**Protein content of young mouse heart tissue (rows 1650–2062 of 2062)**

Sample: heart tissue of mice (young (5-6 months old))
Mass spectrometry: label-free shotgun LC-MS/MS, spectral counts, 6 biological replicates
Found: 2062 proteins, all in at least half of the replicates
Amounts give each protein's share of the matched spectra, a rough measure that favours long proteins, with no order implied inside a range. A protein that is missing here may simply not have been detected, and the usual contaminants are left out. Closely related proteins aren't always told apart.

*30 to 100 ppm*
Aak1 (AP2-associated protein kinase 1) [Q3UHJ0]; Abat (4-aminobutyrate aminotransferase, mitochondrial) [P61922]; Abcd3 (ATP-binding cassette sub-family D member 3) [P55096]; Acot1 (Acyl-coenzyme A thioesterase 1) [O55137]; Actbl2 (Beta-actin-like protein 2) [Q8BFZ3]; Adh1 (Alcohol dehydrogenase 1) [P00329]; Akr1e2 (1,5-anhydro-D-fructose reductase) [Q9DCT1]; Ap2m1 (AP-2 complex subunit mu) [P84091]; Apmap (Adipocyte plasma membrane-associated protein) [Q9D7N9]; Apoc3 (Apolipoprotein C-III) [P33622]; Arf4 (ADP-ribosylation factor 4) [P61750]; Arfgap1 (ADP-ribosylation factor GTPase-activating protein 1) [Q9EPJ9]; Arl8a/Arl8b (ADP-ribosylation factor-like protein 8A) [Q8VEH3]; Arl8b (ADP-ribosylation factor-like protein 8B) [Q9CQW2]; Arpc3 (Actin-related protein 2/3 complex subunit 3) [Q9JM76].
Arpc4 (Actin-related protein 2/3 complex subunit 4) [P59999]; Arpc5l (Actin-related protein 2/3 complex subunit 5-like protein) [Q9D898]; Atp1b3 (Sodium/potassium-transporting ATPase subunit beta-3) [P97370]; Atxn10 (Ataxin-10) [P28658]; Atxn2 (Ataxin-2) [O70305]; Bag2 (BAG family molecular chaperone regulator 2) [Q91YN9]; Bcap31 (B-cell receptor-associated protein 31) [Q61335]; Bcs1l (Mitochondrial chaperone BCS1) [Q9CZP5]; Blmh (Bleomycin hydrolase) [Q8R016]; C4b (Complement C4-B) [P01029]; Cab39 (Calcium-binding protein 39) [Q06138]; Camk2g (Calcium/calmodulin-dependent protein kinase type II subunit gamma) [Q923T9]; Casq1 (Calsequestrin-1) [O09165]; Ccdc51 (Mitochondrial potassium channel) [Q3URS9]; Cd151 (CD151 antigen) [O35566].
Cdnf (Cerebral dopamine neurotrophic factor) [Q8CC36]; Cirbp (Cold-inducible RNA-binding protein) [P60824]; Clint1 (Clathrin interactor 1) [Q99KN9]; Cnn2 (Calponin-2) [Q08093]; Cnn3 (Calponin-3) [Q9DAW9]; Col1a2 (Collagen alpha-2(I) chain) [Q01149]; Col2a1 (Collagen alpha-1(II) chain) [P28481]; Cope (Coatomer subunit epsilon) [O89079]; Cops5 (COP9 signalosome complex subunit 5) [O35864]; Cpq (Carboxypeptidase Q) [Q9WVJ3]; Cpsf6 (Cleavage and polyadenylation specificity factor subunit 6) [Q6NVF9]; Csde1 (Cold shock domain-containing protein E1) [Q91W50]; Cse1l (Exportin-2) [Q9ERK4]; Csnk2a1 (Casein kinase II subunit alpha) [Q60737]; Csrp2 (Cysteine and glycine-rich protein 2) [P97314].
Ctbp1 (C-terminal-binding protein 1) [O88712]; Ctnnd1 (Catenin delta-1) [P30999]; Cuta (Protein CutA) [Q9CQ89]; Cygb (Cytoglobin) [Q9CX80]; Cyrib (CYFIP-related Rac1 interactor B) [Q921M7]; Dap3 (Small ribosomal subunit protein mS29) [Q9ER88]; Dazap1 (DAZ-associated protein 1) [Q9JII5]; Dnajb11 (DnaJ homolog subfamily B member 11) [Q99KV1]; Dnajc8 (DnaJ homolog subfamily C member 8) [Q6NZB0]; Eea1 (Early endosome antigen 1) [Q8BL66]; Eif1b (Eukaryotic translation initiation factor 1b) [Q9CXU9]; Eif3l (Eukaryotic translation initiation factor 3 subunit L) [Q8QZY1]; Eif5b (Eukaryotic translation initiation factor 5B) [Q05D44]; Ensa (Alpha-endosulfine) [P60840]; Etfrf1 (Electron transfer flavoprotein regulatory factor 1) [Q91V16].
Fam210a (Protein FAM210A) [Q8BGY7]; Fetub (Fetuin-B) [Q9QXC1]; Fkbp2 (Peptidyl-prolyl cis-trans isomerase FKBP2) [P45878]; Fscn1 (Fascin) [Q61553]; Fxn (Frataxin, mitochondrial) [O35943]; Gadd45gip1 (Large ribosomal subunit protein mL64) [Q9CR59]; Gbp2 (Guanylate-binding protein 2) [Q9Z0E6]; Gng12 (Guanine nucleotide-binding protein G(I)/G(S)/G(O) subunit gamma-12) [Q9DAS9]; Gng5 (Guanine nucleotide-binding protein G(I)/G(S)/G(O) subunit gamma-5) [Q80SZ7]; Gorasp2 (Golgi reassembly-stacking protein 2) [Q99JX3]; Grb14 (Growth factor receptor-bound protein 14) [Q9JLM9]; Gstm5 (Glutathione S-transferase Mu 5) [P48774]; H2-K1/H2-D1/H2-Q7/… (H-2 class I histocompatibility antigen, K-B alpha chain) [P01901]; H2-Q10 (H-2 class I histocompatibility antigen, Q10 alpha chain) [P01898]; Hdgfl2 (Hepatoma-derived growth factor-related protein 2) [Q3UMU9].
Hint3 (Adenosine 5'-monophosphoramidase HINT3) [Q9CPS6]; Hnrnpll (Heterogeneous nuclear ribonucleoprotein L-like) [Q921F4]; Hspb3 (Heat shock protein beta-3) [Q9QZ57]; Ide (Insulin-degrading enzyme) [Q9JHR7]; Inhca (Inhibitor of carbonic anhydrase) [Q9DBD0]; Itga6 (Integrin alpha-6) [Q61739]; Itgb1bp2 (Integrin beta-1-binding protein 2) [Q9R000]; Kpna3 (Importin subunit alpha-4) [O35344]; Kpna6 (Importin subunit alpha-7) [O35345]; Kras/Hras (GTPase KRas) [P32883]; Lancl1 (Glutathione S-transferase LANCL1) [O89112]; Lima1 (LIM domain and actin-binding protein 1) [Q9ERG0]; Limd1 (LIM domain-containing protein 1) [Q9QXD8]; Lman1 (Protein ERGIC-53) [Q9D0F3]; Lman2 (Vesicular integral-membrane protein VIP36) [Q9DBH5].
Lnpk (Endoplasmic reticulum junction formation protein lunapark) [Q7TQ95]; Lrrc47 (Leucine-rich repeat-containing protein 47) [Q505F5]; Mars2 (Methionine--tRNA ligase, mitochondrial) [Q499X9]; Mesd (LRP chaperone MESD) [Q9ERE7]; Mgst1 (Microsomal glutathione S-transferase 1) [Q91VS7]; Mief2 (Mitochondrial dynamics protein MID49) [Q5NCS9]; Mmaa (Methylmalonic aciduria type A homolog, mitochondrial) [Q8C7H1]; Mri1 (Methylthioribose-1-phosphate isomerase) [Q9CQT1]; Mrpl11 (Large ribosomal subunit protein uL11m) [Q9CQF0]; Mrpl16 (Large ribosomal subunit protein uL16m) [Q99N93]; Mrpl19 (Large ribosomal subunit protein bL19m) [Q9D338]; Mrpl24 (Large ribosomal subunit protein uL24m) [Q9CQ06]; Mrpl28 (Large ribosomal subunit protein bL28m) [Q9D1B9]; Mrpl4 (Large ribosomal subunit protein uL4m) [Q9DCU6]; Mrpl53 (Large ribosomal subunit protein mL53) [Q9D1H8].
Mrpl55 (Large ribosomal subunit protein mL55) [Q9CZ83]; Mrps11 (Small ribosomal subunit protein uS11m) [Q9DCA2]; Mrps16 (Small ribosomal subunit protein bS16m) [Q9CPX7]; Mrps35 (Small ribosomal subunit protein mS35) [Q8BJZ4]; Mtif2 (Translation initiation factor IF-2, mitochondrial) [Q91YJ5]; Myl9 (Myosin regulatory light polypeptide 9) [Q9CQ19]; Naalad2 (N-acetylated-alpha-linked acidic dipeptidase 2) [Q9CZR2]; Nadk2 (NAD kinase 2, mitochondrial) [Q8C5H8]; Ndufaf5 (Arginine-hydroxylase NDUFAF5, mitochondrial) [A2APY7]; Ndufaf7 (Protein arginine methyltransferase NDUFAF7, mitochondrial) [Q9CWG8]; Nme3 (Nucleoside diphosphate kinase 3) [Q9WV85]; Nt5c (5'(3')-deoxyribonucleotidase, cytosolic type) [Q9JM14]; Nt5c2 (Cytosolic purine 5'-nucleotidase) [Q3V1L4]; Nudcd2 (NudC domain-containing protein 2) [Q9CQ48]; Nudt12 (NAD-capped RNA hydrolase NUDT12) [Q9DCN1].
Nudt8 (Mitochondrial coenzyme A diphosphatase NUDT8) [Q9CR24]; Nup93 (Nuclear pore complex protein Nup93) [Q8BJ71]; Oma1 (Metalloendopeptidase OMA1, mitochondrial) [Q9D8H7]; Opa3 (Optic atrophy 3 protein homolog) [Q505D7]; Pals2 (Protein PALS2) [Q9JLB0]; Pam16 (Mitochondrial import inner membrane translocase subunit TIM16) [Q9CQV1]; Pank4 (4'-phosphopantetheine phosphatase) [Q80YV4]; Parva (Alpha-parvin) [Q9EPC1]; Pcyox1 (Prenylcysteine oxidase 1) [Q9CQF9]; Pdp1 ([Pyruvate dehydrogenase [acetyl-transferring]]-phosphatase 1, mitochondrial) [Q3UV70]; Pfdn6 (Prefoldin subunit 6) [Q03958]; Phf5a (PHD finger-like domain-containing protein 5A) [P83870]; Phkb (Phosphorylase b kinase regulatory subunit beta) [Q7TSH2]; Popdc2 (Popeye domain-containing protein 2) [Q9ES82]; Ppm1a (Protein phosphatase 1A) [P49443].
Ppme1 (Protein phosphatase methylesterase 1) [Q8BVQ5]; Ppp1r14c (Protein phosphatase 1 regulatory subunit 14C) [Q8R4S0]; Prkab2 (5'-AMP-activated protein kinase subunit beta-2) [Q6PAM0]; Psmd12 (26S proteasome non-ATPase regulatory subunit 12) [Q9D8W5]; Psmd9 (26S proteasome non-ATPase regulatory subunit 9) [Q9CR00]; Ptgds (Prostaglandin-H2 D-isomerase) [O09114]; Ptrh2 (Peptidyl-tRNA hydrolase 2, mitochondrial) [Q8R2Y8]; Q9CRC3 (UPF0235 protein C15orf40 homolog); Rab35 (Ras-related protein Rab-35) [Q6PHN9]; Rab5b (Ras-related protein Rab-5B) [P61021]; Rabggta (Geranylgeranyl transferase type-2 subunit alpha) [Q9JHK4]; Raly (RNA-binding protein Raly) [Q64012]; Ranbp3 (Ran-binding protein 3) [Q9CT10]; Rap1b (Ras-related protein Rap-1b) [Q99JI6]; Rbp1 (Retinol-binding protein 1) [Q00915].
Rbx1 (E3 ubiquitin-protein ligase RBX1) [P62878]; Rdh14 (Retinol dehydrogenase 14) [Q9ERI6]; Rpl24 (Large ribosomal subunit protein eL24) [Q8BP67]; Rpl36a (Large ribosomal subunit protein eL42) [P83882]; Rps11 (Small ribosomal subunit protein uS17) [P62281]; Rps24 (Small ribosomal subunit protein eS24) [P62849]; Rrad (GTP-binding protein RAD) [O88667]; S100a13 (Protein S100-A13) [P97352]; Sacm1l (Phosphatidylinositol-3-phosphatase SAC1) [Q9EP69]; Sco2 (Protein SCO2 homolog, mitochondrial) [Q8VCL2]; Sec23a (Protein transport protein Sec23A) [Q01405]; Serhl (Serine hydrolase-like protein) [Q9EPB5]; Serpina6 (Corticosteroid-binding globulin) [Q06770]; Serping1 (Plasma protease C1 inhibitor) [P97290]; Sf3a2 (Splicing factor 3A subunit 2) [Q62203].
Shmt1 (Serine hydroxymethyltransferase, cytosolic) [P50431]; Slc25a10 (Mitochondrial dicarboxylate carrier) [Q9QZD8]; Sms (Spermine synthase) [P97355]; Smtn (Smoothelin) [Q921U8]; Snap23 (Synaptosomal-associated protein 23) [O09044]; Snca (Alpha-synuclein) [O55042]; Snrnp40 (U5 small nuclear ribonucleoprotein 40 kDa protein) [Q6PE01]; Snrpd2 (Small nuclear ribonucleoprotein Sm D2) [P62317]; Snx12 (Sorting nexin-12) [O70493]; Snx2 (Sorting nexin-2) [Q9CWK8]; Spag9 (C-Jun-amino-terminal kinase-interacting protein 4) [Q58A65]; Spcs2 (Signal peptidase complex subunit 2) [Q9CYN2]; Sqstm1 (Sequestosome-1) [Q64337]; Srrt (Serrate RNA effector molecule homolog) [Q99MR6]; Stx12 (Syntaxin-12) [Q9ER00].
Sub1 (Activated RNA polymerase II transcriptional coactivator p15) [P11031]; Tbca (Tubulin-specific chaperone A) [P48428]; Tcof1 (Treacle protein) [O08784]; Tfrc (Transferrin receptor protein 1) [Q62351]; Tmem11 (Transmembrane protein 11, mitochondrial) [Q8BK08]; Tmlhe (Trimethyllysine dioxygenase, mitochondrial) [Q91ZE0]; Tmx4 (Thioredoxin-related transmembrane protein 4) [Q8C0L0]; Tpd52 (Tumor protein D52) [Q62393]; Tpr (Nucleoprotein TPR) [F6ZDS4]; Trak1 (Trafficking kinesin-binding protein 1) [Q6PD31]; Trim63 (E3 ubiquitin-protein ligase TRIM63) [Q38HM4]; Trip10 (Cdc42-interacting protein 4) [Q8CJ53]; Tsg101 (Tumor susceptibility gene 101 protein) [Q61187]; Ube2i (SUMO-conjugating enzyme UBC9) [P63280]; Ube2o ((E3-independent) E2 ubiquitin-conjugating enzyme UBE2O) [Q6ZPJ3].
Ube2v2 (Ubiquitin-conjugating enzyme E2 variant 2) [Q9D2M8]; Ube3a (Ubiquitin-protein ligase E3A) [O08759]; Ubqln1 (Ubiquilin-1) [Q8R317]; Ubr4 (E3 ubiquitin-protein ligase UBR4) [A2AN08]; Ubxn6 (UBX domain-containing protein 6) [Q99PL6]; Uso1 (General vesicular transport factor p115) [Q9Z1Z0]; Usp9x (Ubiquitin carboxyl-terminal hydrolase 9X) [P70398]; Vamp3 (Vesicle-associated membrane protein 3) [P63024]; Vat1 (Synaptic vesicle membrane protein VAT-1 homolog) [Q62465]; Wbp2 (WW domain-binding protein 2) [P97765]; Ythdf3 (YTH domain-containing family protein 3) [Q8BYK6]; Zmpste24 (CAAX prenyl protease 1 homolog) [Q80W54].

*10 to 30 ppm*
Aarsd1 (Alanyl-tRNA editing protein Aarsd1) [Q3THG9]; Abhd5 (1-acylglycerol-3-phosphate O-acyltransferase ABHD5) [Q9DBL9]; Actr1b (Beta-centractin) [Q8R5C5]; Adprs (ADP-ribosylhydrolase ARH3) [Q8CG72]; Agpat3 (1-acyl-sn-glycerol-3-phosphate acyltransferase gamma) [Q9D517]; Alpk3 (Alpha-protein kinase 3) [Q924C5]; Ap2b1 (AP-2 complex subunit beta) [Q9DBG3]; Appl1 (DCC-interacting protein 13-alpha) [Q8K3H0]; Arcn1 (Coatomer subunit delta) [Q5XJY5]; Arpc1a (Actin-related protein 2/3 complex subunit 1A) [Q9R0Q6]; Atp2b1/Atp2b2 (Plasma membrane calcium-transporting ATPase 1) [G5E829]; Atp6v0a1 (V-type proton ATPase 116 kDa subunit a 1) [Q9Z1G4]; Atp6v1g1 (V-type proton ATPase subunit G 1) [Q9CR51]; Atp6v1h (V-type proton ATPase subunit H) [Q8BVE3]; Azgp1 (Zinc-alpha-2-glycoprotein) [Q64726]; Bsdc1 (BSD domain-containing protein 1) [Q80Y55]; Cacna1c (Voltage-dependent L-type calcium channel subunit alpha-1C) [Q01815]; Cd300lg (CMRF35-like molecule 9) [Q1ERP8]; Cd47 (Leukocyte surface antigen CD47) [Q61735]; Cd93 (Complement component C1q receptor) [O89103]; Cd99 (CD99 antigen) [Q8VCN6]; Celf2 (CUGBP Elav-like family member 2) [Q9Z0H4]; Cfi (Complement factor I) [Q61129]; Chordc1 (Cysteine and histidine-rich domain-containing protein 1) [Q9D1P4]; Ckap5 (Cytoskeleton-associated protein 5) [A2AGT5]; Coa3 (Cytochrome c oxidase assembly factor 3 homolog, mitochondrial) [Q9D2R6]; Col18a1 (Collagen alpha-1(XVIII) chain) [P39061]; Col4a2 (Collagen alpha-2(IV) chain) [P08122]; Cops4 (COP9 signalosome complex subunit 4) [O88544].
Coro1a (Coronin-1A) [O89053]; Cpne1 (Copine-1) [Q8C166]; Cpne3 (Copine-3) [Q8BT60]; Ctsf (Cathepsin F) [Q9R013]; Czib (CXXC motif containing zinc binding protein) [Q8BHG2]; Dab2 (Disabled homolog 2) [P98078]; Dcps (m7GpppX diphosphatase) [Q9DAR7]; Ddx19a (ATP-dependent RNA helicase DDX19A) [Q61655]; Ddx49 (Probable ATP-dependent RNA helicase DDX49) [Q4FZF3]; Dmac2l (ATP synthase subunit s, mitochondrial) [Q9CRA7]; Dnaja1 (DnaJ homolog subfamily A member 1) [P63037]; Dnajc28 (DnaJ homolog subfamily C member 28) [Q8VCE1]; Dpy30 (Protein dpy-30 homolog) [Q99LT0]; Ears2 (Nondiscriminating glutamyl-tRNA synthetase EARS2, mitochondrial) [Q9CXJ1]; Efhd2 (EF-hand domain-containing protein D2) [Q9D8Y0]; Egln1 (Egl nine homolog 1) [Q91YE3]; Eif3c (Eukaryotic translation initiation factor 3 subunit C) [Q8R1B4]; Eif3d (Eukaryotic translation initiation factor 3 subunit D) [O70194]; Eif4a3 (Eukaryotic initiation factor 4A-III) [Q91VC3]; Eif4ebp1 (Eukaryotic translation initiation factor 4E-binding protein 1) [Q60876]; Emc2 (ER membrane protein complex subunit 2) [Q9CRD2]; Emc7 (Endoplasmic reticulum membrane protein complex subunit 7) [Q9EP72]; Eng (Endoglin) [Q63961]; Enoph1 (Enolase-phosphatase E1) [Q8BGB7]; Esam (Endothelial cell-selective adhesion molecule) [Q925F2]; Fam114a2 (Protein FAM114A2) [Q8VE88]; Fsd2 (Fibronectin type III and SPRY domain-containing protein 2) [Q8BZ52]; G3bp2 (Ras GTPase-activating protein-binding protein 2) [P97379]; Galt (Galactose-1-phosphate uridylyltransferase) [Q03249].
Ggct (Gamma-glutamylcyclotransferase) [Q9D7X8]; Gna11 (Guanine nucleotide-binding protein subunit alpha-11) [P21278]; Gphn (Gephyrin) [Q8BUV3]; Guf1 (Translation factor Guf1, mitochondrial) [Q8C3X4]; Hdhd5 (Haloacid dehalogenase-like hydrolase domain-containing 5) [Q91WM2]; Hmgb2 (High mobility group protein B2) [P30681]; Hmgn5 (High mobility group nucleosome-binding domain-containing protein 5) [Q9JL35]; Hsd17b12 (Very-long-chain 3-oxoacyl-CoA reductase) [O70503]; Hspa12a (Heat shock 70 kDa protein 12A) [Q8K0U4]; Hspa4l (Heat shock 70 kDa protein 4L) [P48722]; Htatip2 (Protein HTATIP2) [Q9Z2G9]; Ighg/Ighg2a (Ig gamma-2A chain C region, A allele) [P01863]; Ilf2 (Interleukin enhancer-binding factor 2) [Q9CXY6]; Impa2 (Inositol monophosphatase 2) [Q91UZ5]; Inmt (Indolethylamine N-methyltransferase) [P40936]; Inpp1 (Inositol polyphosphate 1-phosphatase) [P49442]; Irgm1 (Immunity-related GTPase family M protein 1) [Q60766]; Isyna1 (Inositol-3-phosphate synthase 1) [Q9JHU9]; Itga1 (Integrin alpha-1) [Q3V3R4]; Ivns1abp (Influenza virus NS1A-binding protein homolog) [Q920Q8]; Kcmf1 (E3 ubiquitin-protein ligase KCMF1) [Q80UY2]; Klc1/Klc2 (Kinesin light chain 1) [O88447]; Lamp2 (Lysosome-associated membrane glycoprotein 2) [P17047]; Lamtor1 (Ragulator complex protein LAMTOR1) [Q9CQ22]; Lars1 (Leucine--tRNA ligase, cytoplasmic) [Q8BMJ2]; Lbh (Protein LBH) [Q9CX60]; Lrrc59 (Leucine-rich repeat-containing protein 59) [Q922Q8]; Lrrfip1/Lrrfip2 (Leucine-rich repeat flightless-interacting protein 1) [Q3UZ39]; Lsm7 (U6 snRNA-associated Sm-like protein LSm7) [Q9CQQ8].
Ltbp4 (Latent-transforming growth factor beta-binding protein 4) [Q8K4G1]; Luc7l2 (Putative RNA-binding protein Luc7-like 2) [Q7TNC4]; Luc7l3 (Luc7-like protein 3) [Q5SUF2]; Lyrm4 (LYR motif-containing protein 4) [Q8K215]; Map2k1 (Dual specificity mitogen-activated protein kinase kinase 1) [P31938]; Map3k20 (Mitogen-activated protein kinase kinase kinase 20) [Q9ESL4]; Mcpt4 (Mast cell protease 4) [P21812]; Mcrip2 (MAPK regulated corepressor interacting protein 2) [Q9CQB2]; Mob4 (MOB-like protein phocein) [Q6PEB6]; Mrpl13 (Large ribosomal subunit protein uL13m) [Q9D1P0]; Mrpl18 (Large ribosomal subunit protein uL18m) [Q9CQL5]; Mrpl22 (Large ribosomal subunit protein uL22m) [Q8BU88]; Mrpl23 (Large ribosomal subunit protein uL23m) [O35972]; Mrpl47 (Large ribosomal subunit protein uL29m) [Q8K2Y7]; Mrpl54 (Large ribosomal subunit protein mL54) [Q9CPW3]; Mrps12 (Small ribosomal subunit protein uS12m) [O35680]; Mrps17 (Small ribosomal subunit protein uS17m) [Q9CQE3]; Mrps18b (Small ribosomal subunit protein mS40) [Q99N84]; Mrps2 (Small ribosomal subunit protein uS2m) [Q924T2]; Mrps25 (Small ribosomal subunit protein mS25) [Q9D125]; Mrps5 (Small ribosomal subunit protein uS5m) [Q99N87]; Mrps9 (Small ribosomal subunit protein uS9m) [Q9D7N3]; Mterf2 (Transcription termination factor 2, mitochondrial) [Q8BKY8]; Mybbp1a (Myb-binding protein 1A) [Q7TPV4]; Myh3 (Myosin-3) [P13541]; Myh7b (Myosin-7B) [A2AQP0]; Nae1 (NEDD8-activating enzyme E1 regulatory subunit) [Q8VBW6]; Nagk (N-acetyl-D-glucosamine kinase) [Q9QZ08]; Nars1 (Asparagine--tRNA ligase, cytoplasmic) [Q8BP47].
Nars2 (Asparaginyl-tRNA synthetase) [Q8BGV0]; Nenf (Neudesin) [Q9CQ45]; Nomo1 (BOS complex subunit NOMO1) [Q6GQT9]; Npc2 (NPC intracellular cholesterol transporter 2) [Q9Z0J0]; Nras/Kras/Hras (GTPase NRas) [P08556]; Nudt3 (Diphosphoinositol polyphosphate phosphohydrolase 1) [Q9JI46]; P01644 (Ig kappa chain V-V region HP R16.7); P01843 (Ig lambda-1 chain C region); Pak2 (Serine/threonine-protein kinase PAK 2) [Q8CIN4]; Parl (Presenilin-associated rhomboid-like protein, mitochondrial) [Q5XJY4]; Parp12 (Protein mono-ADP-ribosyltransferase PARP12) [Q8BZ20]; Pcna (Proliferating cell nuclear antigen) [P17918]; Pcnp (PEST proteolytic signal-containing nuclear protein) [Q6P8I4]; Pcyt2 (Ethanolamine-phosphate cytidylyltransferase) [Q922E4]; Pdlim7 (PDZ and LIM domain protein 7) [Q3TJD7]; Pepd (Xaa-Pro dipeptidase) [Q11136]; Pex14 (Peroxisomal membrane protein PEX14) [Q9R0A0]; Pfdn5 (Prefoldin subunit 5) [Q9WU28]; Pfkfb2 (6-phosphofructo-2-kinase/fructose-2,6-bisphosphatase 2) [P70265]; Pgk2 (Phosphoglycerate kinase 2) [P09041]; Pgm2 (Phosphopentomutase) [Q7TSV4]; Phldb1 (Pleckstrin homology-like domain family B member 1) [Q6PDH0]; Phyh (Phytanoyl-CoA dioxygenase, peroxisomal) [O35386]; Pir (Pirin) [Q9D711]; Plbd1 (Phospholipase B-like 1) [Q8VCI0]; Plcd1 (1-phosphatidylinositol 4,5-bisphosphate phosphodiesterase delta-1) [Q8R3B1]; Plxnb2 (Plexin-B2) [B2RXS4]; Poldip2 (Polymerase delta-interacting protein 2) [Q91VA6]; Pon3 (Serum paraoxonase/lactonase 3) [Q62087].
Ppp1r12c (Protein phosphatase 1 regulatory subunit 12C) [Q3UMT1]; Prodh (Proline dehydrogenase 1, mitochondrial) [Q9WU79]; Prorsd1 (Prolyl-tRNA synthetase associated domain-containing protein 1) [Q9D820]; Prune1 (Exopolyphosphatase PRUNE1) [Q8BIW1]; Pter (N-acetyltaurine hydrolase) [Q60866]; Pts (6-pyruvoyl tetrahydrobiopterin synthase) [Q9R1Z7]; Pvalb (Parvalbumin alpha) [P32848]; Pycard (Apoptosis-associated speck-like protein containing a CARD) [Q9EPB4]; Q6PIU9 (Uncharacterized protein FLJ45252 homolog); Q9CWB7 (Glutaredoxin-like protein C5orf63 homolog); Rab5a (Ras-related protein Rab-5A) [Q9CQD1]; Rab6a/Rab6b (Ras-related protein Rab-6A) [P35279]; Rab8a (Ras-related protein Rab-8A) [P55258]; Rab8b (Ras-related protein Rab-8B) [P61028]; Rbm24/Rbm38 (RNA-binding protein 24) [D3Z4I3]; Rbm8a (RNA-binding protein 8A) [Q9CWZ3]; Rbp4 (Retinol-binding protein 4) [Q00724]; Rcc1 (Regulator of chromosome condensation) [Q8VE37]; Rhot1 (Mitochondrial Rho GTPase 1) [Q8BG51]; Rnf14 (E3 ubiquitin-protein ligase RNF14) [Q9JI90]; Rpl31 (Large ribosomal subunit protein eL31) [P62900]; Rpl36 (Large ribosomal subunit protein eL36) [P47964]; Rps29 (Small ribosomal subunit protein uS14) [P62274]; Rufy1 (RUN and FYVE domain-containing protein 1) [Q8BIJ7]; Sars2 (Serine--tRNA ligase, mitochondrial) [Q9JJL8]; Scarb2 (Lysosome membrane protein 2) [O35114]; Sdcbp (Syntenin-1) [O08992]; Selenop (Selenoprotein P) [P70274]; Sephs1 (Selenide, water dikinase 1) [Q8BH69].
Septin8 (Septin-8) [Q8CHH9]; Sf1 (Splicing factor 1) [Q64213]; Sf3a1 (Splicing factor 3A subunit 1) [Q8K4Z5]; Sfxn3 (Sideroflexin-3) [Q91V61]; Slc25a35 (Solute carrier family 25 member 35) [Q5SWT3]; Slc30a9 (Proton-coupled zinc antiporter SLC30A9, mitochondrial) [Q5IRJ6]; Slk (STE20-like serine/threonine-protein kinase) [O54988]; Smarcc2 (SWI/SNF complex subunit SMARCC2) [Q6PDG5]; Snrpb/Snrpn (Small nuclear ribonucleoprotein-associated protein B) [P27048]; Snrpg (Small nuclear ribonucleoprotein G) [P62309]; Srp68 (Signal recognition particle subunit SRP68) [Q8BMA6]; Srrm2 (Serine/arginine repetitive matrix protein 2) [Q8BTI8]; Synj2bp (Synaptojanin-2-binding protein) [Q9D6K5]; Synm (Synemin) [Q70IV5]; Tbc1d4 (TBC1 domain family member 4) [Q8BYJ6]; Thop1 (Thimet oligopeptidase) [Q8C1A5]; Tjp2 (Tight junction protein 2) [Q9Z0U1]; Tmed4/Tmed9 (Transmembrane emp24 domain-containing protein 4) [Q8R1V4]; Tomm34 (Mitochondrial import receptor subunit TOM34) [Q9CYG7]; Trdn (Triadin) [E9Q9K5]; Trnt1 (CCA tRNA nucleotidyltransferase 1, mitochondrial) [Q8K1J6]; Tstd3 (Thiosulfate sulfurtransferase/rhodanese-like domain-containing protein 3) [Q9D0B5]; Ttc1 (Tetratricopeptide repeat protein 1) [Q91Z38]; Twsg1 (Twisted gastrulation protein homolog 1) [Q9EP52]; Txndc12 (Thioredoxin domain-containing protein 12) [Q9CQU0]; Ufc1 (Ubiquitin-fold modifier-conjugating enzyme 1) [Q9CR09]; Urod (Uroporphyrinogen decarboxylase) [P70697]; Usp7 (Ubiquitin carboxyl-terminal hydrolase 7) [Q6A4J8]; Vps25 (Vacuolar protein-sorting-associated protein 25) [Q9CQ80].
Vta1 (Vacuolar protein sorting-associated protein VTA1 homolog) [Q9CR26]; Wasf2 (Actin-binding protein WASF2) [Q8BH43]; Yars2 (Tyrosine--tRNA ligase, mitochondrial) [Q8BYL4].